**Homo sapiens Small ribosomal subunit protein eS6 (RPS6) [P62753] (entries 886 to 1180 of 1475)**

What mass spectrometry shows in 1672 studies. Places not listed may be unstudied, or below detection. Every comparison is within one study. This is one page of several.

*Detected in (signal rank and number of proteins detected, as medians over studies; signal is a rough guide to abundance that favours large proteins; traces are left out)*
* hepatocyte-like cells; #2100 of 3300 (1 study)

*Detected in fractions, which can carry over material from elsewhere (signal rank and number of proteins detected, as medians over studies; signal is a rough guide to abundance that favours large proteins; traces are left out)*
* Expi293F cells, ribosomes; #3 of 410 (1 study)
* HEK293F cells, sucrose cushion pellet; #14 of 2000 (1 study)
* virions (Zaire ebolavirus with Homo sapiens); #20 of 3300 (1 study)
* glioblastoma cells, mitochondria-associated membranes; #33 of 7500 (1 study)
* HEK293 cells, polysome fractions 11-20; #19 of 2300 (1 study)
* NGP cells, plasma membrane; #40 of 5500 (1 study)
* HEK293 cells, polysome fractions 9-10; #30 of 2900 (1 study)
* SH-SY5Y cells, cell surface; #32 of 2300 (1 study)
* BEAS-2B cells, cytoplasm; #46 of 3800 (1 study)
* IMR-90 cells, insoluble fraction; #66 of 7300 (1 study)
* T128 cells, cell surface; #42 of 2800 (1 study)
* mammary epithelial cells, ribosomes; #26 of 880 (1 study)
* engineered vascular tissue, ECM-enriched extract (guanidine); #81 of 7800 (1 study)
* A549 cells, nucleus; #38 of 1500 (1 study)
* apoptotic bodies, extracellular vesicles; #47 of 2200 (1 study)
* rhabdomyosarcoma cells, membranes; #69 of 4500 (1 study)
* 16HBE14o- cells, extracellular vesicles; #30 of 830 (1 study)
* iPSC-derived cardiac fibroblast matrix, decellularized extracellular matrix; #80 of 5700 (1 study)
* A549 cells, early endosomes (Homo sapiens with Influenza A virus); #91 of 7400 (1 study)
* HEK293 cells, exported nanoparticle-condensate complexes; #54 of 2500 (1 study)
* HEK293F cells, microsomes; #66 of 3500 (1 study)
* fibroblasts, ribosomes; #23 of 400 (1 study)
* MCF-7 cells, extracellular vesicles; #56 of 2100 (3 studies, 51 to 240)
* myoblasts, membranes; #68 of 3000 (1 study)
* U2OS cells, microtubule-enriched residue; #67 of 2800 (1 study)
* Huh7 cells, polysomes (Homo sapiens with Zika virus); #40 of 960 (1 study)
* K562 cells, extracellular vesicles; #56 of 1700 (2 studies, 31 to 82)
* HEK293T cells, extracellular vesicles; #69 of 2300 (4 studies, 41 to 180)
* foreskin fibroblasts, cytoplasm; #110 of 5900 (1 study)
* U2OS cells, nucleus; #70 of 2300 (2 studies, 68 to 73)
* MRC-5 cells, membranes; #78 of 2800 (1 study)
* ARH-77 cells, cell surface; #75 of 2500 (1 study)
* brain microvascular endothelial cells, extracellular vesicles; #61 of 1500 (1 study)
* H1299 cells, nuclear inclusions; #90 of 3300 (1 study)
* HEK293F cells, cytosol; #85 of 2900 (1 study)
* CD138+ myeloma plasma cells, cell surface; #36 of 510 (1 study)
* HEK293T cells, microsomes; #130 of 6400 (1 study)
* BLaER1 cells, chromatin; #110 of 4800 (1 study)
* Huh7 cells, polysomes; #51 of 990 (1 study)
* umbilical vein endothelial cells, mitochondria (Homo sapiens with Acinetobacter baumannii); #83 of 2600 (1 study)
* Huh7 cells, polysomes (Homo sapiens with Poliovirus); #53 of 990 (1 study)
* HEK293F cells, cytoplasm; #130 of 5700 (1 study)
* U-87 MG cells, histones; #31 of 320 (1 study)
* Huh7 cells, polysomes (Homo sapiens with Dengue virus); #53 of 880 (1 study)
* MDA-MB-231 cells, cytosol; #120 of 4200 (1 study)
* L363 cells, cell surface; #100 of 3000 (1 study)
* vascular smooth muscle cells, extracellular vesicles; #94 of 2300 (2 studies, 74 to 110)
* MOLM-14 cells, extracellular vesicles; #100 of 2800 (1 study)
* trophectoderm stem cells, nanovesicles; #89 of 2100 (1 study)
* HEK293 cells, Sarkosyl-soluble fraction; #120 of 3300 (1 study)
* AMO-1 cells, cell surface; #110 of 3000 (2 studies, 100 to 130)
* MM.1S cells, cell surface; #110 of 2900 (1 study)
* iPSC-derived astrocytes, extracellular vesicles (Homo sapiens with JC polyomavirus); #130 of 3600 (1 study)
* RL95-2 cells, extracellular vesicles; #82 of 1400 (1 study)
* Huh7 cells, cytoplasm; #160 of 5700 (1 study)
* REH cells, cell surface; #100 of 2300 (1 study)
* RS4;11 cells, cell surface; #120 of 2600 (1 study)
* foreskin fibroblasts, nucleus; #150 of 4500 (1 study)
* BEAS-2B cells, nucleus; #140 of 3600 (1 study)
* AGS cells, extracellular vesicles (Homo sapiens with Helicobacter pylori); #94 of 1600 (1 study)
* endometrial tumor, extracellular vesicles; #72 of 900 (1 study)
* SEM cells, cell surface; #120 of 2400 (1 study)
* SK-N-BE(2)-C cells, plasma membrane; #170 of 4900 (1 study)
* lung, insoluble fraction; #91 of 1400 (1 study)
* TOM-1 cells, cell surface; #120 of 2300 (1 study)
* EBV B lymphoblastoid cells, cell surface; #130 of 2700 (1 study)
* melanoma cells, 40S ribosomal subunits; #54 of 460 (1 study)
* AGS cells, extracellular vesicles; #96 of 1400 (1 study)
* A549 cells, late endosomes (Homo sapiens with Influenza A virus); #220 of 7200 (1 study)
* HEK293 cells, nucleoplasm; #160 of 3700 (2 studies, 71 to 240)
* fetal cortex cerebroids, soluble ECM fraction; #140 of 2800 (1 study)
* HEK293 cells, cytosol; #160 of 3500 (1 study)
* H9 embryonic stem cells, acid extractome; #28 of 110 (1 study)
* MDA-MB-231 cells, membranes; #170 of 4300 (1 study)
* AC16 cells, extracellular vesicles; #120 of 2000 (1 study)
* coronary artery endothelial cells, nucleus; #91 of 1200 (1 study)
* MIA PaCa-2 cells, membranes; #130 of 2300 (1 study)
* engineered vascular tissue, soluble extract; #240 of 8100 (1 study)
* HEK293 cells, extracellular vesicles; #77 of 770 (1 study)
* 16HBE14o- cells, microvesicles (Homo sapiens with Mycobacteroides abscessus); #190 of 4500 (1 study)
* 16HBE14o- cells, microvesicles; #180 of 3800 (1 study)
* fibroblasts, organelles (Homo sapiens with Murine respirovirus); #240 of 6700 (1 study)
* fibroblasts, organelles; #240 of 6700 (1 study)
* IMR-5 cells, plasma membrane; #190 of 4500 (1 study)
* endothelial cells, extracellular vesicles; #99 of 1100 (1 study)
* SUP-B15 cells, cell surface; #150 of 2300 (1 study)
* BEL-1 cells, cell surface; #150 of 2300 (1 study)
* SH-SY5Y cells, extracellular neuromelanin-like granules; #140 of 1900 (1 study)
* KM12L4a cells, culture medium; #170 of 2700 (1 study)
* SK-OV-3 cells, extracellular vesicles; #110 of 1200 (1 study)
* lung fibroblasts, extracellular matrix; #94 of 850 (1 study)
* MDA-MB-231 cells, nucleus; #220 of 4600 (1 study)
* KOPN-8 cells, cell surface; #150 of 2100 (1 study)
* LoVo cells, extracellular vesicles; #150 of 2000 (1 study)
* OE21 cells, culture medium; #120 of 1200 (1 study)
* MDA-MB-231 cells, extracellular vesicles; #150 of 1900 (3 studies, 82 to 320)
* RPE1 cells, DNA-protein cross-links; #160 of 2200 (1 study)
* liver, microsomes; #210 of 3800 (1 study)
* podocytes, integrin adhesion complexes; #60 of 280 (1 study)
* brain microvascular endothelial cells, extracellular vesicles (Homo sapiens with Escherichia coli); #130 of 1200 (1 study)
* appendix, lysosome-enriched fraction; #170 of 2100 (1 study)
* activated naive B cells, organelles; #82 of 470 (1 study)
* activated naive B cells, membranes; #64 of 290 (1 study)
* RPE-1 cells, cell-derived extracellular matrix; #130 of 1200 (1 study)
* SupT1 cells, virions (Homo sapiens with Human immunodeficiency virus 1); #74 of 370 (1 study)
* substantia nigra, neuromelanin granules; #160 of 1800 (1 study)
* umbilical vein endothelial cells, mitochondria; #210 of 2900 (1 study)
* neuroblastoma xenograft, plasma membrane; #260 of 4300 (1 study)
* NLF cells, plasma membrane; #260 of 4300 (1 study)
* C91/PL cells, virions (Homo sapiens with Human T-lymphotropic virus 1); #180 of 2100 (1 study)
* HT-29 cells, extracellular vesicles; #190 of 2300 (1 study)
* KG-1a cells, SMA-resistant membranes; #210 of 2700 (1 study)
* kidney organoids, extracellular matrix; #240 of 3500 (1 study)
* HCT116 cells, membranes; #230 of 3100 (2 studies, 120 to 330)
* prostate cancer cells, culture medium; #240 of 3600 (2 studies, 80 to 410)
* induced pluripotent stem cells, mitochondria-enriched membranes; #240 of 3300 (1 study)
* C-33 A cells, cytoplasm; #200 of 2300 (1 study)
* iPSC-derived astrocytes, extracellular vesicles; #260 of 3600 (1 study)
* HCT116 cells, cytoplasm; #250 of 3200 (1 study)
* BV-173 cells, cell surface; #220 of 2500 (1 study)
* HT-1197 cells, amyloid fraction; #170 of 1500 (1 study)
* U2OS cells, chromatin; #270 of 3600 (2 studies, 160 to 380)
* NBL-S cells, plasma membrane; #310 of 4800 (1 study)
* NCI-H358 tumoroids, extracellular matrix extract; #230 of 2500 (1 study)
* RPMI 8226 cells, cell surface; #240 of 2900 (2 studies, 120 to 370)
* NCCIT cells, membranes; #270 of 3400 (1 study)
* SW480 cells, extracellular vesicles; #200 of 2000 (1 study)
* KE-37 cells, centrosomes; #250 of 3000 (1 study)
* COLO 205 cells, extracellular vesicles; #210 of 2100 (1 study)
* pancreatic stellate cells, culture medium; #210 of 2100 (1 study)
* HCT116 cells, extracellular vesicles; #200 of 1800 (1 study)
* myeloma plasma cells, cell surface; #210 of 2000 (1 study)
* cingulate gyrus, sarkosyl-insoluble fraction; #150 of 1100 (1 study)
* SH-SY5Y cells, plasma membrane; #320 of 4600 (1 study)
* SW1353 cells, ribosomes; #89 of 360 (1 study)
* HL-60 cells, nucleus; #190 of 1600 (2 studies, 170 to 200)
* RT4 cells, amyloid fraction; #170 of 1300 (1 study)
* HaCaT cells, culture medium; #170 of 1300 (1 study)
* Jurkat cells, extracellular vesicles; #270 of 3100 (2 studies, 140 to 400)
* HAP1 cells, mitochondria; #260 of 2700 (1 study)
* HEK293F cells, nucleus; #360 of 5100 (1 study)
* colorectal cancer cell lines, culture medium; #320 of 4100 (1 study)
* LAPC-4 cells, extracellular vesicles; #380 of 5600 (1 study)
* HEK293T cells, polyG inclusions; #120 of 520 (1 study)
* HD-MB03 cells, nucleus; #240 of 2200 (1 study)
* monocyte-derived macrophages, cell surface; #160 of 890 (1 study)
* cancer-associated myofibroblasts, culture medium; #170 of 1000 (1 study)
* PNT2 cells, membranes; #290 of 3000 (1 study)
* SU-DHL-5 cells, chromatin; #310 of 3400 (1 study)
* neuroblastoma tumoroids, culture medium; #190 of 1200 (1 study)
* U937 cells, culture medium; #250 of 2100 (1 study)
* U2OS cells, SDS-insoluble fraction; #180 of 1000 (1 study)
* Kelly cells, plasma membrane; #330 of 3400 (1 study)
* iPSC-derived cortical neurons, insoluble fraction; #320 of 3200 (1 study)
* activated naive B cells, cytoplasm; #140 of 560 (1 study)
* SK-BR-3 cells, membranes; #290 of 2500 (1 study)
* K562 cells, lysosomal insoluble fraction; #350 of 3600 (1 study)
* cancer-associated fibroblasts, culture medium; #380 of 4100 (1 study)
* H69AR cells, membranes; #170 of 830 (1 study)
* HEK293 cells, soluble fraction; #400 of 4300 (1 study)
* pancreatic cancer cells, culture medium; #220 of 1300 (1 study)
* naive pluripotent stem cells, chromatin; #460 of 5600 (1 study)
* liver, low-speed pellet; #370 of 3600 (1 study)
* kidney organoids, cellular fraction; #400 of 4100 (1 study)
* T-47D cells, extracellular vesicles; #170 of 690 (1 study)
* MCF10A cells, extracellular vesicles; #290 of 2100 (1 study)
* HL-60 cells, SMA-resistant membranes; #240 of 1400 (1 study)
* metastatic melanoma tissue, extracellular vesicles; #510 of 6000 (1 study)
* pancreatic cancer stem cells, culture medium; #240 of 1400 (1 study)
* SK-N-AS cells, plasma membrane; #440 of 4400 (1 study)
* Huh7 cells, nucleus; #430 of 4200 (1 study)
* HCT116 cells, nucleus; #400 of 3500 (3 studies, 250 to 540)
* lung cancer cell lines, culture medium; #430 of 4100 (1 study)
* K562 cells, mitochondria insoluble fraction; #350 of 2700 (1 study)
* HIPEC cells, extracellular vesicles (Homo sapiens with Human betaherpesvirus 5); #330 of 2300 (1 study)
* stomach, ultrafiltrate below 10 kDa; #280 of 1700 (1 study)
* pancreatic cancer cell lines, culture medium; #450 of 4100 (1 study)
* MEG-01 cells, secretome; #340 of 2300 (1 study)
* U2OS cells, mitochondria-enriched membranes; #440 of 3900 (1 study)
* liver, RIPA-insoluble fraction; #280 of 1600 (1 study)
* PC-3 cells, extracellular vesicles; #430 of 3600 (1 study)
* natural killer cells, extracellular vesicles; #190 of 700 (1 study)
* KU812 cells, RNA-binding proteome; #270 of 1400 (1 study)
* cerebral cortex, microvessels; #570 of 6100 (1 study)
* NB-EBC1 cells, plasma membrane; #520 of 5000 (1 study)
* iPSC-derived motor neurons, synaptosomes; #430 of 3300 (1 study)
* trophectoderm stem cells, extracellular vesicles; #350 of 2300 (1 study)
* DOK cells, migrasomes; #350 of 2300 (1 study)
* pancreatic cancer cell lines, cell surface; #440 of 3600 (1 study)
* placental mesenchymal stromal cells, extracellular vesicles; #220 of 880 (1 study)
* skin, amyloid fibril extract; #320 of 1900 (1 study)
* NCI-H358 cells in decellularized lung scaffold, extracellular matrix extract (Homo sapiens with Rattus norvegicus); #410 of 3000 (1 study)
* A3.01 cells, extracellular vesicles; #210 of 770 (1 study)
* bronchial epithelial cells, mucus; #480 of 4000 (1 study)
* THP-1 macrophages, lipid droplets; #300 of 1600 (1 study)
* breast fibroblasts, extracellular vesicles; #260 of 1100 (1 study)
* HUVEC, extracellular matrix deposit; #320 of 1700 (1 study)
* SiHa cells, cytoplasm; #360 of 2200 (1 study)
* cardiac progenitor cells, extracellular vesicles; #240 of 960 (2 studies, 170 to 310)
* angular gyrus, sarkosyl-insoluble fraction; #680 of 7500 (1 study)
* K562 cells, NP-40-soluble fraction; #590 of 5400 (1 study)
* virions (Human betaherpesvirus 5 with Homo sapiens); #390 of 2300 (2 studies, 220 to 550)
* K562 cells, lysosomes; #500 of 3700 (1 study)
* adipocytes, extracellular vesicles; #250 of 920 (1 study)
* fibroblasts, mitochondria-enriched membranes; #460 of 3100 (1 study)
* fetal cortex cerebroids, insoluble extracellular matrix fraction; #420 of 2500 (1 study)
* HEK293T cells, FUS droplets; #410 of 2400 (1 study)
* BJ fibroblasts, protein aggregates; #330 of 1500 (1 study)
* nasal epithelial cells, mucus; #540 of 4000 (1 study)
* HBEC34-KT cells, culture medium; #610 of 5000 (1 study)
* OMM2.5 cells, extracellular vesicles; #350 of 1600 (1 study)
* breast cancer bone metastatic cells, Dact1 condensates; #290 of 1100 (1 study)
* MDS-L cells, nucleus; #430 of 2400 (1 study)
* gastric mucus, mucus; #280 of 970 (1 study)
* HEK293 cells, mitochondria; #520 of 3400 (5 studies, 130 to 960)
* KBM-7 cells, chromatin; #500 of 3200 (1 study)
* seminal plasma, extracellular vesicles; #420 of 2200 (1 study)
* HAP1 cells, nucleus; #440 of 2400 (1 study)
* RPE1 cells, chromatin; #610 of 4600 (1 study)
* PANC-1 cells, cell surface; #350 of 1400 (1 study)
* circulating angiogenic cells, culture medium; #310 of 1100 (1 study)
* HEK293 cells, chromatin; #630 of 4500 (1 study)
* K562 cells, mitochondria soluble fraction; #440 of 2200 (1 study)
* placenta, extracellular matrix; #310 of 1100 (1 study)
* Jurkat cells, nucleus; #420 of 1900 (1 study)
* HCT116 cells, mitochondria; #510 of 2700 (1 study)
* ARPE-19 cells, early endosomes; #510 of 2600 (1 study)
* U2OS cells, mitochondrial membranes; #620 of 3600 (1 study)
* HIPEC cells, extracellular vesicles; #490 of 2200 (1 study)
* PLB-985 cells, extracellular vesicles; #400 of 1400 (1 study)
* induced pluripotent stem cells, culture medium; #420 of 1600 (1 study)
* Expi293F cells, extracellular vesicles; #580 of 2900 (1 study)
* REH cells, nucleus; #410 of 1400 (1 study)
* Man-13 embryonic stem cells, culture medium; #530 of 2300 (1 study)
* fibroblasts, nucleus; #900 of 6600 (1 study)
* Caco-2 cells, extracellular vesicles; #460 of 1700 (1 study)
* P493-6 cells, membranes; #590 of 2700 (1 study)
* fetal cortex cerebroids, cellular CHAPS-soluble fraction; #580 of 2700 (1 study)
* liver, RIPA-soluble fraction; #540 of 2200 (1 study)
* ARPE-19 cells, late endosomes; #560 of 2400 (1 study)
* fibroblasts, nucleus (Homo sapiens with Murine respirovirus); #940 of 6600 (1 study)
* HEK293T cells, mitochondria; #610 of 2800 (3 studies, 530 to 670)
* PANC-1 cells, extracellular vesicles; #580 of 2500 (1 study)
* kidney tubulointerstitium, extracellular matrix-enriched fraction; #460 of 1500 (1 study)
* Caco-2 cells, membranes; #600 of 2600 (1 study)
* brain microvessels, microvessels; #480 of 1600 (1 study)
* MIA PaCa-2 cells, culture medium; #620 of 2500 (1 study)
* mesenchymal stromal cells, extracellular vesicles; #580 of 2200 (1 study)
* MOLM-13 cells, mitochondria; #580 of 2100 (1 study)
* HEK293T cells, lysosomes; #660 of 2700 (1 study)
* Caco-2 cells, culture medium; #560 of 2000 (1 study)
* HEK293 cells, culture medium; #640 of 2500 (1 study)
* LNCaP cells, extracellular vesicles; #810 of 3800 (1 study)
* lung adenocarcinoma cell lines, membranes; #620 of 2200 (1 study)
* cerebral cortex, synaptoneurosomes; #980 of 5400 (1 study)
* lung, soluble fraction; #660 of 2300 (1 study)
* PANC-1 cells, culture medium; #760 of 2800 (1 study)
* K562 cells, mitochondria; #840 of 3100 (1 study)
* fibroblasts, cytosol; #1200 of 6100 (1 study)
* IMR-90 cells, soluble fraction; #1300 of 7100 (1 study)
* SHEP21N cells, membranes; #880 of 3200 (1 study)
* iPSC-derived astrocytes, culture medium; #880 of 3100 (1 study)
* ASC52telo cells, extracellular vesicles; #960 of 3700 (1 study)
* fibroblasts, cytosol (Homo sapiens with Murine respirovirus); #1200 of 5900 (1 study)
* colorectal cancer organoids, culture medium; #980 of 3700 (1 study)
* pancreatic ductal adenocarcinoma cells, secretome; #890 of 3100 (1 study)
* angular gyrus, Sarkosyl-soluble fraction; #1100 of 4000 (1 study)
* brain white matter, myelin; #1200 of 4600 (1 study)

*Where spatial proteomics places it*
* ribosome; Flp-In 293 cells, U2OS cells, SGBS adipocytes, THP-1 cells, iNeurons, CFBE41o- cells

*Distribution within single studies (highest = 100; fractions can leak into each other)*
* induced pluripotent stem cells 100, neural progenitor cells 60, cortical neurons 37
* hepatocytes 100, hepatic stellate cells 84, liver sinusoidal endothelial cells 68, Kupffer cells 40
* embryoid bodies 100, induced pluripotent stem cells 85, foreskin fibroblasts 57
* HT-29 cells 100, induced pluripotent stem cells 63, RKO cells 51
* SEM cells cell surface 100, REH cells cell surface 97, TOM-1 cells cell surface 88, RS4;11 cells cell surface 72, down to BV-173 cells cell surface 37
* epidermis 100, stratum corneum 62, subcutis 27, dermis 15
* SD-1 cells 100, OCI-AML5 cells 84, UT-7 cells 81, OCI-AML2 cells 79, down to SET-2 cells 48
* Hs 766T cells 100, MIA PaCa-2 cells 97, PL45 cells 82, AsPC-1 cells 45
* fractions of trophectoderm stem cells: nanovesicles 100, whole 80, extracellular vesicles 31
* SW1990 cells 100, Panc 10.05 cells 94, HPAC cells 87, PANC-1 cells 48, down to AsPC-1 cells 28
* pancreatic stellate cells 100, PANC-1 and stellate cell co-culture 31, PANC-1 cells 26
* pancreatic stellate cells 100, PANC-1 cells 32, PANC-1 and stellate cell co-culture 31
* bone marrow reticulocytes 100, reticulocytes 4
* fractions of neural stem cells: cytosol 100, whole 94, nucleus 32
* fractions of HEK293T cells: microsomes 100, whole 25, REEP5-positive ER membrane vesicles 22
* fractions of HEK293T cells: microsomes 100, whole 15, SEC61b-positive ER membrane vesicles 13
* fractions of MDA-MB-231 cells: small extracellular vesicles 100, large extracellular vesicles 49, motile vesicles 37, blebbisomes 36

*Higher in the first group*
* human A375 melanoma cells; gemcitabine (20 nM, 24 h) vs untreated: 1.6x (n=3)
* human A375 melanoma cells; CR-1-31-B (10 nM, 36 h) vs DMSO: 1.5x (n=4)
* BRAF-inhibitor-resistant human A375R melanoma cells selected with PLX4032; CR-1-31-B (10 nM, 36 h) vs DMSO: 1.5x (n=4)
* immortalized fetal human astrocytes (SV40); interferon-gamma vs untreated: 2x (n=3)
* primary B cells isolated from human peripheral blood and cultured; EBV infection (4 days) vs uninfected: 1.4x (n=3)
* large extracellular vesicles isolated from blood plasma of healthy adults; 7 days storage vs immediate processing, citrate tube: quantified only in Citrate 7 d (n=3)
* human bone marrow-derived mesenchymal stromal cells expanded in culture; adipogenic differentiation (14 days) vs undifferentiated: 1.7x (n=5)
* human bone marrow reticulocytes vs human circulating reticulocytes isolated from peripheral blood; bone marrow (immature) reticulocytes vs circulating reticulocytes: 21x (n=4)